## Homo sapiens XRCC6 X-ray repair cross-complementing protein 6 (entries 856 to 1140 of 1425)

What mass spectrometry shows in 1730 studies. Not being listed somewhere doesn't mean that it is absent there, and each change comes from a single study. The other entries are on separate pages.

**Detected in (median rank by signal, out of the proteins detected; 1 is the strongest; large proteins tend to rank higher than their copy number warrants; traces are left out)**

- amnion	#590 of 2100 (1 study)
- aortic valve	#800 of 3800 (1 study)
- cortex-derived Silk-Ovarioids	#310 of 580 (1 study)
- white matter	#660 of 2600 (5 studies, 440 to 1100)
- temporal cortex	#930 of 4800 (2 studies, 880 to 990)
- outer foreskin	#330 of 600 (1 study)
- intracellular in epithelial cells (Pseudomonas aeruginosa with Homo sapiens)	#890 of 4200 (1 study)
- dental pulp	#400 of 870 (1 study)
- carotid artery	#640 of 2200 (1 study)
- femoral artery	#860 of 3600 (1 study)
- rectal cancer	#910 of 4000 (1 study)
- HK-2 cells	#1000 of 4600 (2 studies, 220 to 1800)
- inner foreskin	#360 of 580 (1 study)
- sputum	#720 of 2200 (2 studies, 660 to 790)
- vestibular schwannoma	#360 of 530 (1 study)
- abdominal aorta	#390 of 600 (1 study)
- right atrial appendage	#1000 of 3900 (1 study)
- surgical drain fluid	#660 of 1700 (1 study)
- prefrontal cortex	#660 of 1600 (3 studies, 540 to 790)
- occipital cortex	#1000 of 3800 (1 study)
- left ventricle	#1200 of 5000 (5 studies, 590 to 1500)
- brainstem	#1100 of 4000 (1 study)
- ocular surface	#690 of 1600 (1 study)
- appendix	#790 of 2000 (1 study)
- subcutaneous adipose tissue	#980 of 3100 (4 studies, 640 to 1100)
- drain fluid	#680 of 1500 (1 study)
- thrombus	#740 of 1800 (2 studies, 720 to 770)
- blood serum	#650 of 1300 (1 study)
- bile	#820 of 2000 (2 studies, 710 to 920)
- right ventricle myocardium	#930 of 2600 (1 study)
- heart left ventricle	#1000 of 3100 (5 studies, 390 to 1200)
- inner annulus fibrosus	#570 of 970 (1 study)
- 2-cell embryo	#1400 of 6100 (1 study)
- skin dermal-epidermal junction	#550 of 920 (1 study)
- follicular fluid	#580 of 980 (1 study)
- bronchoalveolar lavage fluid	#830 of 2000 (3 studies, 520 to 1100)
- medulla oblongata	#1000 of 2900 (1 study)
- coronary artery	#560 of 880 (1 study)
- germinal vesicle oocytes	#1500 of 6000 (1 study)
- temporal artery	#1200 of 4200 (1 study)
- parietal cortex	#1200 of 3700 (1 study)
- interventricular septum	#1400 of 5400 (1 study)
- alveoli	#750 of 1400 (1 study)
- sural nerve	#610 of 920 (1 study)
- temporal lobe	#1200 of 3800 (1 study)
- saliva	#660 of 1000 (1 study)
- NP/inner annulus fibrosus	#660 of 990 (1 study)
- heart	#1100 of 2800 (5 studies, 310 to 1300)
- skeletal muscle fibers	#1000 of 2300 (6 studies, 450 to 1300)
- skeletal muscle	#990 of 2100 (16 studies, middle half 760 to 1100)
- amygdala	#900 of 1700 (1 study)
- occipital artery	#1400 of 4200 (1 study)
- myocardium	#1200 of 2800 (1 study)
- motor cortex	#1200 of 3000 (1 study)
- substantia nigra	#1600 of 5000 (2 studies, 1000 to 2100)
- nasal secretions	#860 of 1400 (1 study)
- tear fluid and conjunctival cells	#760 of 1100 (1 study)
- left ventricle myocardium	#1300 of 2700 (2 studies, 780 to 1700)
- tear fluid	#1400 of 3000 (5 studies, 460 to 1600)
- intestine	#1200 of 2400 (2 studies)
- urine	#1200 of 2300 (1 study)
- bone marrow reticulocytes	#1100 of 1700 (1 study)
- mural thrombus	#1100 of 1700 (1 study)
- oocytes	#1100 of 1900 (1 study)
- dental plaque (microbial community with Homo sapiens)	#1300 of 2500 (1 study)
- type 2 skeletal muscle fibers	#1200 of 1900 (1 study)
- cultured adipocytes	#2200 of 6000 (1 study)
- sperm	#2500 of 5000 (4 studies, 1500 to 2900)

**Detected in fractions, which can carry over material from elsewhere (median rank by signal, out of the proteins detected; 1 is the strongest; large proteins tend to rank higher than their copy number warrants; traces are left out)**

- HEK293 cells, nucleus	#10 of 1200 (1 study)
- BEAS-2B cells, nucleus	#28 of 3600 (1 study)
- HEK293 cells, chromatin	#38 of 4500 (1 study)
- pancreatic cancer cell lines, nucleus	#32 of 2800 (1 study)
- fibroblasts, nucleus	#50 of 6600 (1 study)
- fibroblasts, nucleus (Homo sapiens with Murine respirovirus)	#53 of 6600 (1 study)
- naive pluripotent stem cells, chromatin	#51 of 5600 (1 study)
- HCT116 cells, cytoplasm	#40 of 3000 (2 studies, 29 to 50)
- HCT116 cells, nucleus	#41 of 3100 (4 studies, 18 to 110)
- MCF7 cells, membrane and organelle fraction	#33 of 1800 (1 study)
- HAP1 cells, nucleus	#41 of 2400 (1 study)
- NCI-H358 cells in decellularized lung scaffold, extracellular matrix extract (Homo sapiens with Rattus norvegicus)	#46 of 3000 (1 study)
- Huh7 cells, cytoplasm	#67 of 5700 (1 study)
- metastatic melanoma tissue, extracellular vesicles	#70 of 6000 (1 study)
- C-33 A cells, cytoplasm	#44 of 2300 (1 study)
- K562 cells, NP-40-soluble fraction	#68 of 5400 (1 study)
- HEK293 cells, soluble fraction	#62 of 4300 (1 study)
- iPSC-derived cortical neurons, insoluble fraction	#54 of 3200 (1 study)
- HCC4018 cells, culture medium	#40 of 1500 (1 study)
- MIA PaCa-2 cells, membranes	#50 of 2300 (1 study)
- LNCaP cells, extracellular vesicles	#70 of 3800 (1 study)
- primary NK cells, extracellular vesicles	#48 of 1700 (1 study)
- kidney organoids, cellular fraction	#76 of 4100 (1 study)
- HCT116 cells, membranes	#67 of 3100 (2 studies, 58 to 76)
- Jurkat cells, nucleus	#54 of 1900 (1 study)
- Huh7 cells, nucleus	#85 of 4200 (1 study)
- RPE1 cells, chromatin	#89 of 4600 (1 study)
- OE21 cells, culture medium	#46 of 1200 (1 study)
- HEK293T cells, gel filtration complex fractions	#52 of 1500 (1 study)
- KBM-7 cells, chromatin	#76 of 3200 (1 study)
- colorectal cancer cell lines, culture medium	#86 of 4100 (1 study)
- RL95-2 cells, extracellular vesicles	#52 of 1400 (1 study)
- SU-DHL-5 cells, chromatin	#80 of 3400 (1 study)
- HEK293 cells, cytosol	#66 of 2200 (2 studies, 15 to 120)
- lung cancer cell lines, culture medium	#91 of 4100 (1 study)
- BLaER1 cells, chromatin	#98 of 4800 (1 study)
- MIHA cells, extracellular vesicles	#61 of 1800 (1 study)
- HCT116 cells, nucleoli	#46 of 970 (1 study)
- DiFi cells, extracellular nanoparticles	#54 of 1300 (1 study)
- HEK293F cells, nucleus	#110 of 5100 (1 study)
- fetal cortex cerebroids, cellular CHAPS-soluble fraction	#78 of 2700 (1 study)
- LAPC-4 cells, extracellular vesicles	#120 of 5600 (1 study)
- REH cells, nucleus	#61 of 1400 (1 study)
- Ewing sarcoma xenograft tumors, plasma membrane (Homo sapiens with Mus musculus)	#71 of 1800 (1 study)
- pancreatic cancer cell lines, cell surface	#100 of 3600 (1 study)
- HEK293 cells, nucleoplasm	#110 of 3700 (2 studies, 95 to 120)
- pancreatic cancer cells, culture medium	#67 of 1300 (1 study)
- HEK293T cells, FUS droplets	#92 of 2400 (1 study)
- kidney organoids, extracellular matrix	#110 of 3500 (1 study)
- LoVo cells, extracellular vesicles	#85 of 2000 (1 study)
- pancreatic cancer stem cells, culture medium	#73 of 1400 (1 study)
- NCI-H2081 cells, culture medium	#75 of 1400 (1 study)
- HCT116 cells, extracellular vesicles	#86 of 1800 (1 study)
- HEK293T cells, microsomes	#160 of 6400 (1 study)
- NCCIT cells, membranes	#120 of 3400 (1 study)
- K562 cells, lysosomes	#130 of 3700 (1 study)
- BEAS-2B cells, cytoplasm	#140 of 3800 (1 study)
- K562 cells, lysosomal insoluble fraction	#130 of 3600 (1 study)
- HCT116 cells, culture medium	#110 of 2400 (2 studies, 87 to 130)
- Expi293F cells, extracellular vesicles	#120 of 2900 (1 study)
- MDA-MB-231 cells, sheddome supernatant	#100 of 2100 (1 study)
- HEK293F cells, cytosol	#120 of 2900 (1 study)
- HEK293T cells, extracellular vesicles	#110 of 2300 (4 studies, 76 to 120)
- fetal cortex cerebroids, soluble ECM fraction	#120 of 2800 (1 study)
- HEK293F cells, cytoplasm	#170 of 5700 (1 study)
- MDA-MB-231 cells, nucleus	#150 of 4600 (1 study)
- HEK293F cells, sucrose cushion pellet	#100 of 2000 (1 study)
- MCF7 cells, nucleus	#72 of 980 (1 study)
- glioblastoma cells, mitochondria-associated membranes	#200 of 7500 (1 study)
- U2OS cells, mitochondria	#110 of 2100 (1 study)
- KM12L4a cells, culture medium	#120 of 2700 (1 study)
- HEK293T cells, culture medium	#95 of 1600 (1 study)
- MEG-01 cells, secretome	#120 of 2300 (1 study)
- brain microvessels, microvessels	#100 of 1600 (1 study)
- H1975 cells, culture medium	#91 of 1200 (1 study)
- SW480 cells, extracellular vesicles	#120 of 2000 (1 study)
- PC-3 cells, membranes	#180 of 4600 (1 study)
- RPE1 cells, DNA-protein cross-links	#130 of 2200 (1 study)
- MOLM-13 cells, mitochondria	#130 of 2100 (1 study)
- kidney tubulointerstitium, extracellular matrix-enriched fraction	#110 of 1500 (1 study)
- T47D cells, mitochondria	#130 of 2100 (1 study)
- HEK293 cells, Sarkosyl-soluble fraction	#170 of 3300 (1 study)
- MT-2 cells, culture medium (Homo sapiens with human T-lymphotropic virus 1)	#84 of 830 (1 study)
- U2OS cells, SDS-insoluble fraction	#93 of 1000 (1 study)
- brain microvascular endothelial cells, culture medium	#120 of 1700 (1 study)
- U2OS cells, nucleus	#140 of 2300 (2 studies, 45 to 240)
- U2OS cells, chromatin	#180 of 3600 (2 studies, 99 to 260)
- cancer-associated fibroblasts, culture medium	#190 of 4100 (1 study)
- LoVo cells, culture medium	#140 of 2100 (1 study)
- HCT116 cells, mitochondria	#160 of 2700 (1 study)
- brain microvascular endothelial cells, extracellular vesicles	#120 of 1500 (3 studies, 100 to 240)
- H1299 cells, nuclear inclusions	#180 of 3300 (1 study)
- HepG2 cells, mitochondria	#130 of 1700 (1 study)
- NGP cells, plasma membrane	#240 of 5500 (1 study)
- KG-1a cells, SMA-resistant membranes	#170 of 2700 (1 study)
- NCI-H358 tumoroids, extracellular matrix extract	#160 of 2500 (1 study)
- MDS-L cells, nucleus	#160 of 2400 (1 study)
- cerebral cortex, sarkosyl-insoluble fraction	#140 of 1800 (1 study)
- HEK293 cells, culture medium	#150 of 1900 (2 studies, 87 to 210)
- virions (Zaire ebolavirus with Homo sapiens)	#200 of 3300 (1 study)
- HT-29 cells, extracellular vesicles	#170 of 2300 (1 study)
- engineered vascular tissue, soluble extract	#310 of 8100 (1 study)
- engineered vascular tissue, ECM-enriched extract (guanidine)	#310 of 7800 (1 study)
- Jurkat cells, extracellular vesicles	#190 of 3100 (2 studies, 32 to 350)
- frontal cortex, sarkosyl-insoluble fraction	#130 of 1400 (2 studies, 120 to 140)
- fibroblasts, organelles	#280 of 6700 (1 study)
- H522 cells, culture medium	#120 of 1300 (1 study)
- fetal cortex cerebroids, insoluble extracellular matrix fraction	#180 of 2500 (1 study)
- MDA-MB-231 cells, culture medium	#190 of 2700 (3 studies, 160 to 200)
- brain, sarkosyl-insoluble fraction	#180 of 2500 (1 study)
- breast cancer cell lines, culture medium	#150 of 1500 (1 study)
- MHCC97L cells, extracellular vesicles	#150 of 1500 (1 study)
- PC-3 cells, extracellular vesicles	#230 of 3600 (1 study)
- Caco-2 cells, culture medium	#180 of 2100 (2 studies, 170 to 180)
- keratinocytes, integrin adhesion complexes	#150 of 1500 (1 study)
- SW1353 cells, ribosomes	#76 of 360 (1 study)
- brain microvascular endothelial cells, extracellular vesicles (Homo sapiens with Escherichia coli)	#140 of 1200 (1 study)
- retina, extracellular vesicles	#150 of 1300 (1 study)
- skin, cellular extract	#160 of 1500 (1 study)
- IMR-90 cells, soluble fraction	#350 of 7100 (1 study)
- MM.1S cells, cell surface	#220 of 2900 (1 study)
- HL-60 cells, SMA-resistant membranes	#150 of 1400 (1 study)
- AGS cells, extracellular vesicles	#160 of 1400 (1 study)
- COLO 205 cells, extracellular vesicles	#190 of 2100 (1 study)
- breast cancer bone metastatic cells, Dact1 condensates	#140 of 1100 (1 study)
- kidney tubulointerstitium, cellular fraction	#190 of 2000 (1 study)
- pancreatic cancer cell lines, culture medium	#230 of 2900 (2 studies, 79 to 390)
- HEK293F cells, microsomes	#260 of 3500 (1 study)
- U2OS cells, mitochondria-enriched membranes	#270 of 3900 (1 study)
- BV-173 cells, cell surface	#220 of 2500 (1 study)
- Jurkat cells, SMA-resistant membranes	#170 of 1500 (1 study)
- KU812 cells, RNA-binding proteome	#160 of 1400 (1 study)
- HT-29 cells, culture medium	#200 of 2200 (1 study)
- neuroblastoma xenograft, plasma membrane	#290 of 4300 (1 study)
- MDA-MB-231 cells, mitochondria	#200 of 2100 (1 study)
- iPSC-derived astrocytes, culture medium	#260 of 3100 (1 study)
- RKO cells, culture medium	#210 of 2200 (1 study)
- HEK293 cells, exported nanoparticle-condensate complexes	#230 of 2500 (1 study)
- SUIT-2 cells, culture medium	#200 of 1900 (1 study)
- fibroblasts, organelles (Homo sapiens with Murine respirovirus)	#370 of 6700 (1 study)
- U937 cells, culture medium	#210 of 2100 (1 study)
- MHCCLM3 cells, extracellular vesicles	#180 of 1500 (1 study)
- RT4 cells, amyloid fraction	#170 of 1300 (1 study)
- NBL-S cells, plasma membrane	#330 of 4800 (1 study)
- COLO 205 cells, culture medium	#220 of 2200 (1 study)
- umbilical vein endothelial cells, mitochondria	#260 of 2900 (1 study)
- AC16 cells, extracellular vesicles	#220 of 2000 (1 study)
- HL-60 cells, nucleus	#190 of 1600 (2 studies, 34 to 350)
- rhabdomyosarcoma cells, membranes	#330 of 4500 (1 study)
- PANC-1 cells, culture medium	#270 of 2800 (1 study)
- pancreatic ductal adenocarcinoma cells, secretome	#280 of 3100 (1 study)
- HD-MB03 cells, nucleus	#240 of 2200 (1 study)
- umbilical vein endothelial cells, mitochondria (Homo sapiens with Acinetobacter baumannii)	#260 of 2600 (1 study)
- MDA-MB-231 cells, extracellular vesicles	#220 of 1900 (3 studies, 88 to 320)
- AMO-1 cells, cell surface	#260 of 2600 (3 studies, 87 to 550)
- MDA-MB-231 cells, cytosol	#330 of 4200 (1 study)
- 1411H cells, culture medium	#160 of 990 (1 study)
- MDA-MB-231 cells, cell surface	#110 of 450 (1 study)
- iPSC-derived cardiac fibroblast matrix, decellularized extracellular matrix	#400 of 5700 (1 study)
- glomerulus, extracellular matrix-enriched fraction	#170 of 1100 (1 study)
- A549 cells, early endosomes (Homo sapiens with Influenza A virus)	#460 of 7400 (1 study)
- K562 cells, extracellular vesicles	#220 of 1700 (2 studies, 83 to 370)
- MCF-12F cells, mitochondria	#250 of 2100 (1 study)
- glioblastoma cells, culture medium	#260 of 2300 (2 studies, 95 to 430)
- 16HBE14o- cells, microvesicles	#340 of 3800 (1 study)
- SW480 cells, culture medium	#330 of 3700 (2 studies, 140 to 520)
- H1703 cells, culture medium	#180 of 1100 (1 study)
- CD8+ T cells, extracellular vesicles	#130 of 580 (1 study)
- neuroblastoma tumoroids, culture medium	#190 of 1200 (1 study)
- retina, RIPA buffer extract	#380 of 4600 (1 study)
- CD4+ T cells, extracellular vesicles	#180 of 1000 (1 study)
- omentum, extracellular matrix	#150 of 730 (1 study)
- HPDE cells, culture medium	#250 of 2000 (1 study)
- SK-OV-3 cells, extracellular vesicles	#200 of 1200 (1 study)
- activated naive B cells, organelles	#130 of 470 (1 study)
- fibroblasts, cytosol	#450 of 6100 (1 study)
- myotubes, culture medium	#290 of 2500 (1 study)
- REH cells, cell surface	#280 of 2300 (1 study)
- NB-EBC1 cells, plasma membrane	#420 of 5000 (1 study)
- PANC-1 cells, extracellular vesicles	#300 of 2500 (1 study)
- HBEC34-KT cells, culture medium	#220 of 1400 (1 study)
- fibroblasts, cytosol (Homo sapiens with Murine respirovirus)	#460 of 5900 (1 study)
- coronary artery endothelial cells, nucleus	#200 of 1200 (1 study)
- HNSCC cell lines, culture medium	#330 of 3000 (1 study)
- SH-SY5Y cells, extracellular neuromelanin-like granules	#260 of 1900 (1 study)
- PNT2 cells, membranes	#330 of 3000 (1 study)
- U2OS cells, mitochondrial membranes	#370 of 3600 (1 study)
- SK-N-BE(2)-C cells, plasma membrane	#430 of 4900 (1 study)
- neutrophils, cytosol	#240 of 1500 (1 study)
- MCF-7 cells, extracellular vesicles	#280 of 2100 (3 studies, 190 to 300)
- circulating angiogenic cells, culture medium	#200 of 1100 (1 study)
- MDA-MB-468 cells, culture medium	#300 of 2400 (1 study)
- BJ fibroblasts, protein aggregates	#240 of 1500 (1 study)
- RS4;11 cells, cell surface	#320 of 2600 (1 study)
- THP-1 macrophages, culture medium	#220 of 1200 (2 studies, 120 to 310)
- ASC52telo cells, extracellular vesicles	#380 of 3700 (1 study)
- HS-5 cells, culture medium	#270 of 1900 (1 study)
- A549 cells, culture medium	#340 of 2900 (2 studies, 260 to 410)
- Huh7 cells, culture medium	#240 of 1400 (1 study)
- appendix, lysosome-enriched fraction	#290 of 2100 (1 study)
- KE-37 cells, centrosomes	#350 of 3000 (1 study)
- MOLM-14 cells, extracellular vesicles	#340 of 2800 (1 study)
- foreskin fibroblasts, cytoplasm	#490 of 5900 (1 study)
- SUP-B15 cells, cell surface	#310 of 2300 (1 study)
- foreskin fibroblasts, nucleus	#430 of 4500 (1 study)
- L363 cells, cell surface	#360 of 3000 (1 study)
- MT-2 cells, extracellular vesicles (Homo sapiens with human T-lymphotropic virus 1)	#160 of 570 (1 study)
- H69AR cells, membranes	#190 of 830 (1 study)
- 16HBE14o- cells, extracellular vesicles	#190 of 830 (1 study)
- activated naive B cells, cytoplasm	#160 of 560 (1 study)
- angular gyrus, sarkosyl-insoluble fraction	#590 of 7500 (1 study)
- A549 cells, nucleus	#260 of 1500 (1 study)
- IMR-90 cells, insoluble fraction	#580 of 7300 (1 study)
- SK-BR-3 cells, membranes	#340 of 2500 (1 study)
- SK-N-AS cells, plasma membrane	#450 of 4400 (1 study)
- HT-1197 cells, amyloid fraction	#260 of 1500 (1 study)
- iPSC-derived motor neurons, synaptosomes	#400 of 3300 (1 study)